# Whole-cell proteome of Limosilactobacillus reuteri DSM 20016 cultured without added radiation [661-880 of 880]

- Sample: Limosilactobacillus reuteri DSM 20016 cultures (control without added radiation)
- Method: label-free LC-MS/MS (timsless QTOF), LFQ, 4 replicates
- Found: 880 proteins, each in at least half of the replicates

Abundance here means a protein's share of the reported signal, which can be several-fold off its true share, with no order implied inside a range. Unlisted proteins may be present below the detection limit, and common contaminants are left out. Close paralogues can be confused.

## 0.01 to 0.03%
symbol	name
alr	Alanine racemase
asnA	Aspartate--ammonia ligase
carA	Carbamoyl phosphate synthase small chain
cinA	Putative competence-damage inducible protein
coaE	Dephospho-CoA kinase
cobQ	Cobyric acid synthase
cpfC	Coproporphyrin III ferrochelatase
dnaG	DNA primase
folE	GTP cyclohydrolase 1
hemA	Glutamyl-tRNA reductase
hemC	Porphobilinogen deaminase
ispE	4-diphosphocytidyl-2-C-methyl-D-erythritol kinase
lexA	LexA repressor
Lreu_0010	Cyclic-di-AMP phosphodiesterase
Lreu_0020	histidine kinase
Lreu_0021	YycH family protein
Lreu_0025	Phosphatidylglycerophosphatase A
Lreu_0044	Aminotransferase
Lreu_0051	Transcriptional regulator, LacI family
Lreu_0059	histidine kinase
Lreu_0063	Peptidase C26
Lreu_0075	Peptidase C26
Lreu_0082	Clumping factor ClfA, fibrinogen-binding protein
Lreu_0089	23S rRNA m(5)U-1939 methyltransferase
Lreu_0092	FAD:protein FMN transferase
Lreu_0098	Amino acid ABC transporter membrane protein, PAAT family / amino acid ABC transporter substrate-binding protein, PAAT family
Lreu_0103	3-hydroxyacyl-CoA dehydrogenase
Lreu_0106	Sporulation initiation inhibitor protein Soj
Lreu_0118	histidine kinase
Lreu_0172	Aldo/keto reductase
Lreu_0180	Cd(2+)-exporting ATPase
Lreu_0190	Probable succinyl-diaminopimelate desuccinylase
Lreu_0193	Lipoprotein
Lreu_0194	Malate dehydrogenase (NAD)
Lreu_0205	Ppx/GppA phosphatase
Lreu_0206	3-hydroxy-3-methylglutaryl coenzyme A reductase
Lreu_0208	protein acetyllysine N-acetyltransferase
Lreu_0222	Lipoprotein
Lreu_0235	Acyltransferase
Lreu_0236	Sortase family protein
Lreu_0251	Teichoic acid D-alanyltransferase
Lreu_0260	CBS domain containing protein
Lreu_0264	Septum formation initiator
Lreu_0276	DUF3642 domain-containing protein
Lreu_0279	Uncharacterized protein
Lreu_0299	Uncharacterized protein
Lreu_0319	Membrane protein-like protein
Lreu_0326	DNA-directed DNA polymerase
Lreu_0335	Acyl-ACP thioesterase
Lreu_0348	Aminotransferase
Lreu_0349	2-dehydropantoate 2-reductase
Lreu_0351	ABC transporter related
Lreu_0357	Amino acid/polyamine/organocation transporter, APC superfamily
Lreu_0361	YigZ family protein
Lreu_0377	Probable succinyl-diaminopimelate desuccinylase
Lreu_0396	YxjI
Lreu_0408	YbbR family protein
Lreu_0431	P-type Cu(+) transporter
Lreu_0444	Beta-lactamase
Lreu_0479	Sugar transporter
Lreu_0480	Carbohydrate kinase, FGGY
Lreu_0481	L-ribulose-5-phosphate 4-epimerase
Lreu_0492	Fructose permease
Lreu_0510	tetrahydrofolate synthase
Lreu_0516	Amino acid ABC transporter ATP-binding protein, PAAT family
Lreu_0529	tRNA-guanine transglycosylase
Lreu_0535	Putative pre-16S rRNA nuclease
Lreu_0536	UPF0473 protein Lreu_0536
Lreu_0559	Adenine-specific DNA methylase-like protein
Lreu_0563	Acid sugar phosphatase
Lreu_0581	DNA translocase FtsK
Lreu_0614	N-acetyldiaminopimelate deacetylase
Lreu_0627	Diacylglycerol kinase, catalytic region
Lreu_0642	Secreted protein containing a PDZ domain-like protein
Lreu_0646	DNA polymerase III subunit delta
Lreu_0650	Tetratricopeptide repeat protein
Lreu_0678	UPF0291 protein Lreu_0678
Lreu_0683	D-isomer specific 2-hydroxyacid dehydrogenase, NAD-binding protein
Lreu_0692	Zinc metalloprotease
Lreu_0710	Uncharacterized protein
Lreu_0712	Uncharacterized protein
Lreu_0714	Dipeptidase
Lreu_0715	Malate/L-lactate dehydrogenase
Lreu_0719	Ribosomal RNA small subunit methyltransferase E
Lreu_0770	Dihydrofolate reductase
Lreu_0799	Phage protein
Lreu_0824	Uncharacterized protein
Lreu_0838	Phage capsid protein
Lreu_0843	Phage tail protein
Lreu_0844	Uncharacterized protein
Lreu_0873	Restriction modification system DNA specificity domain
Lreu_0893	Cysteine desulfurase
Lreu_0898	Two component transcriptional regulator, LuxR family
Lreu_0901	Fmu (Sun) domain protein
Lreu_0929	Pseudouridine synthase
Lreu_0935	Metal dependent phosphohydrolase
Lreu_0968	Alpha/beta hydrolase
Lreu_0972	Lipopolysaccharide assembly protein A domain-containing protein
Lreu_0986	Biotin carboxyl carrier protein of acetyl-CoA carboxylase
Lreu_0997	Patatin
Lreu_1029	LPXTG-motif cell wall anchor domain
Lreu_1031	Nuclease SbcCD subunit C
Lreu_1034	Tyrosine-protein phosphatase
Lreu_1057	Cell envelope-related transcriptional attenuator
Lreu_1066	Tautomerase
Lreu_1068	Dipeptidase
Lreu_1087	Transcriptional regulator, LacI family
Lreu_1088	Uncharacterized protein
Lreu_1092	Uncharacterized protein
Lreu_1094	N-acetylmuramoyl-L-alanine amidase, family 2
Lreu_1162	ATP-dependent DNA helicase RecG
Lreu_1169	non-specific serine/threonine protein kinase
Lreu_1199	Lipoprotein
Lreu_1212	Membrane protein-like protein
Lreu_1234	bis(5-nucleosyl)-tetraphosphatase (symmetrical)
Lreu_1236	CRM domain-containing protein
Lreu_1243	Replicative DNA helicase loader DnaB
Lreu_1249	BAX inhibitor (BI)-1/YccA family protein
Lreu_1275	Dihydropteroate synthase
Lreu_1279	2-amino-4-hydroxy-6-hydroxymethyldihydropteridine diphosphokinase
Lreu_1323	1,2-diacylglycerol 3-glucosyltransferase
Lreu_1370	Glycosyl transferase, group 1
Lreu_1384	Aminotransferase
Lreu_1439	Diacylglycerol kinase
Lreu_1454	Energy-coupling factor transporter ATP-binding protein EcfA2
Lreu_1455	ABC transporter related
Lreu_1495	Transcriptional regulator CtsR
Lreu_1498	Deoxyadenosine kinase
Lreu_1506	Manganese transport regulator
Lreu_1511	Amino acid ABC transporter ATP-binding protein, PAAT family
Lreu_1512	Amino acid ABC transporter substrate-binding protein, PAAT family
Lreu_1521	Pseudouridine synthase
Lreu_1524	Alpha/beta hydrolase fold-3 domain protein
Lreu_1537	DUF2252 domain-containing protein
Lreu_1541	Penicillin-binding protein, transpeptidase
Lreu_1557	TrkA-N domain protein
Lreu_1585	Lipoprotein
Lreu_1602	Peptidoglycan-binding LysM
Lreu_1632	Membrane protein-like protein
Lreu_1639	Bis(5-nucleosyl)-tetraphosphatase [asymmetrical]
Lreu_1649	ATPase, P-type (Transporting), HAD superfamily, subfamily IC
Lreu_1652	HAD-superfamily hydrolase, subfamily IA, variant 3
Lreu_1691	ABC transporter related
Lreu_1694	Transcobalamin-like C-terminal domain-containing protein
Lreu_1711	Anaerobic cobaltochelatase
Lreu_1720	Precorrin-8X methylmutase
Lreu_1723	threonine-phosphate decarboxylase
Lreu_1726	NADPH-dependent FMN reductase
Lreu_1743	Propanediol dehydratase
Lreu_1751	Ethanolamine utilization protein EutJ family protein
Lreu_1754	Xylose isomerase domain protein TIM barrel
Lreu_1770	Transcriptional regulator, AsnC family
Lreu_1780	PEBP family protein
Lreu_1801	Putative 3-methyladenine DNA glycosylase
Lreu_1807	Rpn family recombination-promoting nuclease/putative transposase
Lreu_1809	Phosphoesterase, DHHA1
Lreu_1814	ABC transporter related
Lreu_1817	Peptide ABC transporter substrate-binding protein
Lreu_1827	Dipeptidase
Lreu_1837	Phosphoglycerate mutase
Lreu_1839	Sulfatase
Lreu_1857	Putative hemin import ATP-binding protein HrtA
Lreu_1862	Uncharacterized protein
Lreu_1865	Type I phosphodiesterase/nucleotide pyrophosphatase
Lreu_1901	DUF1002 domain-containing protein
Lreu_1922	YbaK/prolyl-tRNA synthetase associated region
mecA	Adapter protein MecA
nadE	NH(3)-dependent NAD(+) synthetase
nnrE	NAD(P)H-hydrate epimerase
radA	DNA repair protein RadA
rimP	Ribosome maturation factor RimP
rnmV	Ribonuclease M5
rpoY	DNA-directed RNA polymerase subunit epsilon
rqcP	RQC P-site tRNA stabilizing factor
rsgA	Small ribosomal subunit biogenesis GTPase RsgA
rsmI	Ribosomal RNA small subunit methyltransferase I
ruvB	Holliday junction branch migration complex subunit RuvB
smc	Chromosome partition protein Smc
smpB	SsrA-binding protein
ung	Uracil-DNA glycosylase
whiA	Probable cell division protein WhiA

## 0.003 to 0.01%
gene	name
accD	Acetyl-coenzyme A carboxylase carboxyl transferase subunit beta
dapB	4-hydroxy-tetrahydrodipicolinate reductase
ftsL	Cell division protein FtsL
hrcA	Heat-inducible transcription repressor HrcA
Lreu_0040	Peptidoglycan transpeptidase, ErfK-YbiS-YhnG family
Lreu_0058	Two component transcriptional regulator, winged helix family
Lreu_0070	Pesticidal crystal protein Cry22Aa Ig-like domain-containing protein
Lreu_0081	Glycosyl transferase family 1 domain-containing protein
Lreu_0099	Amino acid ABC transporter ATP-binding protein, PAAT family
Lreu_0192	ABC transporter related
Lreu_0545	Haloacid dehalogenase domain protein hydrolase, type 3
Lreu_0562	DUF1027 domain-containing protein
Lreu_0761	LysM domain-containing protein
Lreu_0813	Primosome, DnaD subunit
Lreu_0926	RNase HI
Lreu_0942	2,5-didehydrogluconate reductase
Lreu_1081	Methionine synthase, vitamin-B12 independent
Lreu_1124	SMODS-associating 2TM beta-strand rich effector domain-containing protein
Lreu_1181	Farnesyl diphosphate synthase
Lreu_1253	Small secreted protein-like protein
Lreu_1288	Deoxyadenosine kinase
Lreu_1319	GCN5-related N-acetyltransferase
Lreu_1324	Phosphoenolpyruvate-protein phosphotransferase
Lreu_1403	N-acetylmuramoyl-L-alanine amidase, family 2
Lreu_1448	Mannosyl-glycoprotein endo-beta-N-acetylglucosamidase
Lreu_1505	Cold-shock DNA-binding protein family
Lreu_1758	DUF1836 domain-containing protein
Lreu_1826	Mg2+ and Co2+ transporter-like protein
Lreu_1852	Transcriptional regulator, LacI family
Lreu_1861	Mn2+/Fe2+ transporter, NRAMP family
Lreu_1870	Methionine synthase, vitamin-B12 independent
nagB	Glucosamine-6-phosphate deaminase
priA	Replication restart protein PriA
secY	Protein translocase subunit SecY
trmD	tRNA (guanine-N(1)-)-methyltransferase

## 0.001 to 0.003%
gene	protein
Lreu_0053	Major facilitator superfamily MFS_1
Lreu_1363	Dentin sialophosphoprotein
Lreu_1520	DUF4811 domain-containing protein
proC	Pyrroline-5-carboxylate reductase